rpoC DNA-directed RNA polymerase subunit beta' in Flavobacterium johnsoniae

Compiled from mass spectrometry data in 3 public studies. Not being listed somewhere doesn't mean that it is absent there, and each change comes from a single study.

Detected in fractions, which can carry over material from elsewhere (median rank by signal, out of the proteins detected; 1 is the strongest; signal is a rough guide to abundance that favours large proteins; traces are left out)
* cultured cells, soluble fraction  #2 of 2400 (1 study)
* cultured cells, membranes  #26 of 1700 (2 studies, 26 to 27)
* cultured cells, outer membrane  #74 of 1800 (1 study)
* cultured cells, culture medium  #120 of 1200 (1 study)